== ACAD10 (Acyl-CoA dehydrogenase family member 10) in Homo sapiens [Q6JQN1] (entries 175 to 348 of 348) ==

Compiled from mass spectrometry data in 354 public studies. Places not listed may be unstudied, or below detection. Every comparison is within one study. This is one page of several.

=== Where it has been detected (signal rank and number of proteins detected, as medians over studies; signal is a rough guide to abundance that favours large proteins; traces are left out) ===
fibroblasts (Homo sapiens with Human betaherpesvirus 5)	no. 4400 of 6900 (1 study)
SW480 cells	no. 4200 of 6400 (2 studies, 3900 to 4500)
gastric cancer cell lines	no. 4600 of 7500 (1 study)
RD cells	no. 4700 of 7700 (2 studies, 2700 to 6600)
H460 cells	no. 4300 of 6500 (1 study)
iPSC-derived retinal pigment epithelium	no. 4700 of 7600 (1 study)
A549-hACE2 cells (Homo sapiens with Severe acute respiratory syndrome coronavirus 2)	no. 4400 of 6700 (1 study)
SH-SY5Y cells	no. 5100 of 9000 (4 studies, 3700 to 5800)
choroid plexus organoids	no. 4300 of 6300 (1 study)
iPSC-derived astrocytes (Homo sapiens with JC polyomavirus)	no. 4700 of 7600 (1 study)
PC-3 cells	no. 4900 of 7900 (2 studies, 3600 to 6100)
A549-ACE2 cells (Homo sapiens with Severe acute respiratory syndrome coronavirus 2)	no. 4300 of 6300 (1 study)
Mast97 cells	no. 5100 of 8700 (1 study)
fibroblasts	no. 4500 of 6800 (1 study)
medulloblastoma tumor	no. 5000 of 8300 (1 study)
medulloblastoma	no. 4800 of 7700 (2 studies, 4700 to 4900)
BT-20 cells	no. 5000 of 8100 (1 study)
lung	no. 5500 of 9800 (2 studies, 4200 to 6700)
Ewing sarcoma cells	no. 4800 of 7300 (1 study)
OVCAR-3 cells	no. 5200 of 8700 (2 studies, 3400 to 6900)
exocrine pancreas	no. 4600 of 6700 (1 study)
HMC3 cells	no. 5100 of 8200 (1 study)
OV231 cells	no. 4800 of 7200 (1 study)
MAST109 cells	no. 5300 of 8700 (1 study)
thoracic aorta	no. 4700 of 6800 (1 study)
HT-29 cells	no. 5400 of 9100 (3 studies, 3400 to 5600)
kidney tubular epithelial cells	no. 5400 of 9200 (1 study)
HEK293 cells	no. 5000 of 7600 (6 studies, 3400 to 7100)
VCaP cells	no. 4800 of 7100 (1 study)
GSC456 glioblastoma stem cells	no. 4800 of 7000 (1 study)
CD34+ hematopoietic stem/progenitor cells	no. 4900 of 7000 (1 study)
mobilized peripheral blood CD34+ cells	no. 5300 of 8300 (1 study)
SK-MEL-28 cells	no. 6100 of 11000 (1 study)
1321N1 cells	no. 6100 of 11000 (1 study)
SEM cells	no. 5300 of 8100 (1 study)
OPM-2 cells	no. 5300 of 8100 (1 study)
U937 cells	no. 5000 of 7300 (1 study)
CD4+ T cells	no. 5200 of 7700 (2 studies, 5000 to 5400)
NB1 cells	no. 5400 of 8300 (2 studies, 4000 to 6800)
HMy2.C1R cells	no. 5300 of 7700 (1 study)
lentoid bodies	no. 5700 of 8700 (1 study)
HAP1 cells	no. 5700 of 8500 (3 studies, 4600 to 6300)
TT cells	no. 5600 of 8100 (1 study)
iPSC-derived neural cells	no. 5600 of 8300 (1 study)
HEK293 Flp-In cells	no. 5800 of 8400 (1 study)

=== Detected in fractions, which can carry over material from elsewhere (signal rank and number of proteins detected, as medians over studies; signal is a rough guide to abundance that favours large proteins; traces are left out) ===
PANC-1 cells, culture medium	no. 360 of 1200 (1 study)
SH-SY5Y cells, mitochondria	no. 650 of 3000 (1 study)
EBV B lymphoblastoid cells, cell surface	no. 660 of 2700 (1 study)
K562 cells, mitochondria	no. 790 of 3100 (1 study)
SEM cells, cell surface	no. 700 of 2400 (1 study)

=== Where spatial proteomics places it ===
mitochondrion	U2OS cells, NCI-H1975 cells, NCI-H2009 cells, NCI-H727 cells, HEK293 cells, A549 cells
mitochondrial matrix	HCC827 cells, NCI-H322 cells, U251 cells

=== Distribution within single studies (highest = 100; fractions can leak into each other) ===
T47D cells 100, HCC1419 cells 54, MCF7 cells 51, MDA-MB-157 cells 49, down to HCC38 cells 35
HCC2157 cells 100, SUM185PE cells 83, HCC1937 cells 73, BT-549 cells 60, down to HCC1599 cells 40
hepatocytes 100, Kupffer cells 8, liver sinusoidal endothelial cells 3, hepatic stellate cells 2
Kasumi-10 cells 100, SUP-B15 cells 99, RCH-ACV cells 96, COG-LL-356h cells 92, down to NALM-6 cells 45
KYSE-270 cells 100, COR-L24 cells 74, TT cells 38, SU.86.86 cells 23
AsPC-1 cells 100, MIA PaCa-2 cells 52, Panc 10.05 cells 36, HPAC cells 24, down to PANC-1 cells 9
LNCaP cells 100, Jurkat cells 34, GAMG cells 23, HepG2 cells 17, down to RKO cells 2
fractions of neural stem cells: cytosol 100, whole 90, nucleus 29

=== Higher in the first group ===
22Rv1 prostate cancer cells vs benign RWPE-1 cells, both in MEM, in human 22Rv1 prostate cancer cells vs human RWPE-1 benign prostate epithelial cells: 2.5x (n=3)
gefitinib (48 h) vs untreated, both with control siRNA, in human A431 epidermoid carcinoma cells: 1.4x (n=3)
DZNep vs vehicle, mock-infected, in human A549-ACE2 cells: quantified only in mock DZNep (n=4)
EBV infection (7 days) vs uninfected, in primary B cells isolated from human peripheral blood and cultured: 1.6x (n=3)
EBV infection (14 days) vs uninfected, in primary B cells isolated from human peripheral blood and cultured: 1.7x (n=3)
EBV infection (28 days) vs uninfected, in primary B cells isolated from human peripheral blood and cultured: 1.6x (n=3)
directed maturation protocol vs serum-free protocol, in human pluripotent stem cell-derived cardiac organoids: 1.8x (n=4)
conversion into adipocyte-like cells vs non-converted fibroblasts, in normal human dermal fibroblasts cultured in vitro: 17x (n=6)
rosiglitazone vs solvent control, in adipocytes differentiated in culture from stromal vascular fraction cells of human subcutaneous adipose tissue: 4.3x (n=7)
embryoid body differentiation vs undifferentiated stem cells, in embryoid bodies differentiated from human H9 embryonic stem cells vs human H9 embryonic stem cells: 1.4x (n=3)
embryoid body differentiation vs undifferentiated stem cells, in embryoid bodies differentiated from human HS980 embryonic stem cells vs human HS980 embryonic stem cells: 1.5x (n=3)
doxycycline-induced EWSR1-ERG knockdown vs untreated, in human EW-3 Ewing sarcoma cells with doxycycline-inducible EWSR1-ERG shRNA: 1.5x (n=3)
NUP58 hypomorphic mutant clones vs empty vector control, both early passage, in human HAP1 cells: 1.4x (n=3)
gefitinib-resistant HCC827/GR vs parental HCC827, in human HCC827 lung adenocarcinoma cells: 3x (n=3)
MFN2-FLAG re-expression vs MFN2 knockout, in human HEK293 cells: 2.2x (n=5)
hypoxia (1% O2, 1 week) vs normoxia (21% O2), in human HEK293 wild-type cells: 1.8x (n=3)
PNPLA3-I148M vs wild-type PNPLA3, in human Hep3B hepatoma cells with endogenous PNPLA3 (HiBiT-tagged): 1.4x (n=8)
PHD2 and GSTP1 double knockout vs control, in human HT29 colorectal cancer cells: 1.7x (n=3)
induced hepatocytes vs iPSCs, both control, in induced hepatocytes differentiated from human iPSCs in culture vs human induced pluripotent stem cells: 2.3x (n=5)
day 4 vs day 0 of neuronal differentiation, in H9 human embryonic stem cells differentiating into induced neurons by NGN2 induction: 1.8x (n=2)
day 6 vs day 0 of neuronal differentiation, in H9 human embryonic stem cells differentiating into induced neurons by NGN2 induction: 1.7x (n=2)
day 8 vs day 0 of neuronal differentiation, in H9 human embryonic stem cells differentiating into induced neurons by NGN2 induction: 1.5x (n=2)
day 7 of neuronal induction vs undifferentiated iPSCs, in human iPSC-derived cells carrying doxycycline-inducible NGN2, cultured feeder-free: 1.6x (n=3)
day 14 of neuronal induction vs undifferentiated iPSCs, in human iPSC-derived cells carrying doxycycline-inducible NGN2, cultured feeder-free: 1.6x (n=3)
iPSC 201B7 vs parental dermal fibroblasts, in human induced pluripotent stem cells 201B7 vs human dermal fibroblasts HDF1388 in culture: 1.8x (n=3)
day 60 vs day 5 of maturation, wild type, in human iPSC-derived cardiomyocytes: 5x (n=3)
day 60 vs day 5 of maturation, cTnC D65A mutant, in human iPSC-derived cardiomyocytes: 3.7x (n=3)
day 17 of differentiation vs day 0, in human induced pluripotent stem cells differentiated into keratinocytes in culture: 1.9x (n=5)
day 17 of differentiation vs day 0 iPSCs, in human Ff-I01 iPSCs differentiated into hepatocyte-like cells in 2D culture: 2.4x (n=2)
day 21 of differentiation vs day 0 iPSCs, in human Ff-I01 iPSCs differentiated into hepatocyte-like cells in 2D culture: 2.5x (n=3)
PMA vs untreated, in SNORD127-inactivated cells, in human K562 cells with SNORD127 gene inactivated: 4.1x (n=3)
PMA vs untreated, in SNORD98-inactivated cells, in human K562 cells with SNORD98 gene inactivated: 2.6x (n=4)
PMA vs untreated, in SNORD91A-inactivated cells, in human K562 cells with SNORD91A gene inactivated: 3.3x (n=4)
LNCaP prostate cancer cells vs benign RWPE-1 cells, both in MEM, in human LNCaP prostate cancer cells vs human RWPE-1 benign prostate epithelial cells: 1.7x (n=3)
palbociclib (7 days) vs DMSO, in serum-containing medium, in human MDA-MB-231 breast cancer cells: 2.1x (n=2)
palbociclib (7 days) vs DMSO, serum-free medium for the last 24 h, in human MDA-MB-231 breast cancer cells: 2.1x (n=3)
radioresistant vs parental (radiosensitive), in human MDA-MB-231 triple-negative breast cancer cells: 3.3x (n=3)
doxycycline-induced EWSR1-FLI1 knockdown vs untreated, in human MHH-ES-1 Ewing sarcoma cells with doxycycline-inducible EWSR1-FLI1 shRNA: 2.3x (n=3)
ALKAL2 with lorlatinib vs ALKAL2 alone, 24 h, in human NB1 neuroblastoma cells: 1.6x (n=2)
PRLX-93936 (500 nM, 10 h) vs DMSO, in human PANC-1 pancreatic cancer cells: 1.6x (n=3)
RMC-7977 (168 h) vs DMSO, in human PANC-1 pancreatic cancer cells: 1.8x (n=3)
day 59 duct-like organoids vs day 13 pancreatic progenitors, in pancreatic cells differentiated in vitro from human embryonic stem cell line HUES8: 1.6x (n=3)
doxycycline-induced EWSR1-FLI1 knockdown vs untreated, in human POE Ewing sarcoma cells with doxycycline-inducible EWSR1-FLI1 shRNA: 1.5x (n=3)
palbociclib 6 days vs 2 days, in human RPE1 cells arrested in G1 with palbociclib: 1.8x (n=3)
enlarged cells vs contact-inhibited cells, both in palbociclib for 6 days, in human RPE1 cells arrested in G1 with palbociclib: 2.3x (n=3)
differentiation for 10 days vs undifferentiated, wild type, in human SH-SY5Y neuroblastoma cells: 2.2x (n=3)
DOT1L inhibitor plus EZH2 inhibitor vs DMSO, in human SU-DHL-6 diffuse large B cell lymphoma cells: 1.8x (n=4)
hypoxia vs normoxia, both at pH 7.4, in human SW1222 colorectal cancer cells: 1.9x (n=3)
hypoxia vs normoxia, both at pH 6.4, in human SW1222 colorectal cancer cells: 1.6x (n=3)
SW620 vs SW480 cells, in human SW620 colorectal adenocarcinoma cells vs human SW480 colorectal adenocarcinoma cells: 1.5x (n=3)
MVA infection (12 h) vs mock-infected (12 h), in PMA-differentiated human THP-1 macrophages: 1.4x (n=2)
temozolomide for 3 days vs untreated, in human U251 glioblastoma cells under continuous temozolomide treatment: 1.6x (n=5)
temozolomide for 6 days vs untreated, in human U251 glioblastoma cells under continuous temozolomide treatment: 2.4x (n=5)
temozolomide for 10 days vs untreated, in human U251 glioblastoma cells under continuous temozolomide treatment: 1.8x (n=5)
temozolomide for 13 days vs untreated, in human U251 glioblastoma cells under continuous temozolomide treatment: 1.5x (n=5)

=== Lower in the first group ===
CR-1-31-B (10 nM, 36 h) vs DMSO, in human A375 melanoma cells: quantified only in A375 DMSO (n=4)
3D culture vs 2D adherent culture, control shGFP cells, in human A673 Ewing sarcoma cells: 1.3x (n=3)
osteogenic induction for 14 days vs growth medium (day 0), mock control cells, in human ASC/TERT1 adipose-derived mesenchymal stem cells carrying an empty vector: 2.7x (n=3)
3D culture vs 2D culture, in human C3A hepatocellular carcinoma cells: 1.7x (n=3)
ancestral SARS-CoV-2 (7 days) vs UV-inactivated ancestral virus, in human Calu-3 lung adenocarcinoma cells: 1.4x (n=3)
ancestral SARS-CoV-2 (7 days) vs not infected, in human Calu-3 lung adenocarcinoma cells: 1.5x (n=3)
alpha variant SARS-CoV-2 (7 days) vs not infected, in human Calu-3 lung adenocarcinoma cells: 1.7x (n=3)
hESC-macrophage engraftment vs no macrophages, day 3, in engineered cardiac microtissues from human embryonic stem cell-derived cardiomyocytes and fibroblasts: 1.7x (n=7)
day 70 vs day 0 of differentiation, in human cerebral organoids derived from stem cells: 1.5x (n=4)
day 120 vs day 0 of differentiation, in human cerebral organoids derived from stem cells: 1.5x (n=4)
covalent PIN1 inhibitor CL41 vs DMSO, in cultured human cells: 1.3x (n=2)
GC7 vs untreated, in human DU145 prostate cancer cells: quantified only in DU145 control (n=3)
MFN2 knockout vs wild type, in human HEK293 cells: 2.4x (n=5)
ATP5F1B knockout vs wild type, in human HEK293 cells: 2.1x (n=3)
chronic heat stress 39 °C for 4 days vs 37 °C, wild type, in human HEK293T cells: 1.6x (n=3)
elesclomol with CuCl2 vs vehicle (DMSO), in human HT-1080 fibrosarcoma cells: 1.6x (n=3)
hydrogen peroxide (2 h, lysed 24 h later) vs untreated, in proliferative early-passage human IMR90 lung fibroblasts: 2.1x (n=3)
lesional psoriasis skin vs healthy control skin, in laser-microdissected inner epidermis (excluding stratum corneum) of human skin biopsies: 1.5x (n=8)
Crohn's disease vs healthy control, in intestinal biopsies (ileum or colon) from newly diagnosed, treatment-naive patients and healthy controls: 1.6x (n=67)
day 14 of neuronal differentiation vs undifferentiated iPSCs, in human KOLF2.1J iPSCs differentiated into neurons in culture: 1.6x (n=5)
day 21 of neuronal differentiation vs undifferentiated iPSCs, in human KOLF2.1J iPSCs differentiated into neurons in culture: 2.1x (n=5)
day 28 of neuronal differentiation vs undifferentiated iPSCs, in human KOLF2.1J iPSCs differentiated into neurons in culture: 2.8x (n=5)
day 4 of differentiation vs day 0 iPSCs, in human Ff-I01 iPSCs differentiated into hepatocyte-like cells in 2D culture: 2.2x (n=2)
day 7 of differentiation vs day 0 iPSCs, in human Ff-I01 iPSCs differentiated into hepatocyte-like cells in 2D culture: 2.3x (n=3)
day 9 of differentiation vs day 0 iPSCs, in human Ff-I01 iPSCs differentiated into hepatocyte-like cells in 2D culture: 1.9x (n=3)
chronic BRAF-inhibitor resistant vs parental, both DMSO-treated, in human K029A melanoma cells: 1.4x (n=3)
GC7 vs untreated, in human LNCaP prostate cancer cells: 1.8x (n=3)
TGF-β1 vs untreated, in human LX-2 hepatic stellate cell line lysates: 1.5x (n=6)
long-term estrogen-deprived (LTED) vs parental, both serum-starved and unstimulated, in human MCF7 breast cancer cells: 1.5x (n=3)
tamoxifen-resistant (TAMR) vs parental, both serum-starved and unstimulated, in human MCF7 breast cancer cells: 1.5x (n=3)
JWJ-01-306 (3 days) vs DMSO, in human pancreatic ductal adenocarcinoma cells: 1.6x (n=3)
sotorasib plus JWJ-01-306 vs sotorasib alone (3 days), in human pancreatic ductal adenocarcinoma cells: 1.6x (n=3)
JWJ-01-306 (5 days) vs DMSO, in human pancreatic ductal adenocarcinoma cells: 2.1x (n=3)
sotorasib plus JWJ-01-306 vs sotorasib alone (5 days), in human pancreatic ductal adenocarcinoma cells: 1.7x (n=3)
day 18 vs day 0 of neuronal induction, 3D culture, in human ReNcell neural stem cells differentiated into neurons: 1.4x (n=2)
48 h after enzymatic dissociation vs undissociated monolayer, in human induced pluripotent stem cell-derived retinal pigment epithelium monolayers: 1.3x (n=3)
10 µM TBBPA vs DMSO (8 days), in in vitro differentiated human SGBS adipocytes: 2.3x (n=4)
differentiated vs undifferentiated, wild type, in human SH-SY5Y neuroblastoma cells: 2.7x (n=3)
VZV infection (48 h) vs uninfected, in human SK-N-BE2 neuroblastoma cells: 1.6x (n=12)
500 nM decitabine vs untreated, in human SKOV3-IP1 ovarian cancer cells: quantified only in control (n=3)
MZ1-resistant vs parental, in human SUM159 breast cancer cells: 1.9x (n=4)
CPSF6 knockdown vs non-silencing control, both at 37 °C, in human U-2 OS osteosarcoma cells: 1.8x (n=4)
32 °C vs 37 °C in non-silencing control cells, in human U-2 OS osteosarcoma cells: 2.1x (n=4)
32 °C vs 37 °C in CPSF6 knockdown cells, in human U-2 OS osteosarcoma cells: quantified only in CPSF6 KD 37 °C (n=4)
EL133 vs DMSO, in human U2OS cells: 1.5x (n=4)
laminar shear stress vs static, in human umbilical vein endothelial cells (HUVEC) cultured under flow or static conditions: 2.5x (n=4)

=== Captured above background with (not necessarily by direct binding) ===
3xFLAG-AMBRA1 pull-down vs 3xFLAG alone, in anti-FLAG pull-downs from human BT-12 atypical teratoid rhabdoid tumor cells: quantified only in BT12 AMBRA1 (n=5)
GFP-METTL9 pull-down vs GFP alone, in GFP-Trap pull-downs from human HEK-293 T-REx Flp-In cells: quantified only in GFP-METTL9 (n=3)
MTS-APEX2 labelling pull-down vs negative control, in streptavidin pull-downs of biotin-labelled proteins from human HEK293 cells expressing mitochondrial matrix-targeted APEX2: quantified only in MTS-APEX2 (n=3)
anti-SSBP1 antibody vs control IgG, in antibody-guided proximity-labeling pull-downs from human HEK293T cells: quantified only in SSBP1 antibody (n=3)

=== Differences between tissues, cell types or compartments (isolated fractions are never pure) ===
late vs early endosomes, infected without amphotericin B, in Homo sapiens A549 cells: 2.7x higher (n=3)
membrane/organelle fraction vs cytosol, resting cells, in Homo sapiens CD4+ T cells: 2.5x higher (n=3)
hepatic stellate cells vs hepatocytes, in Homo sapiens: 37x lower (n=3)
HUVECs vs iPSCs, in Homo sapiens: 6.4x lower (n=3)
liver sinusoidal endothelial cells vs hepatocytes, in Homo sapiens: 31x lower (n=3)
nucleus vs whole cell input, in human neural stem cells: 3.2x lower (n=4)
nucleus vs cytosol, in human neural stem cells: 3.5x lower (n=4)
ductal organoids vs exocrine tissue, in Homo sapiens: 4.5x higher (n=2)
PC3 vs 22RV1 cells, both vehicle controls in full medium, in Homo sapiens: 4.4x lower (n=2)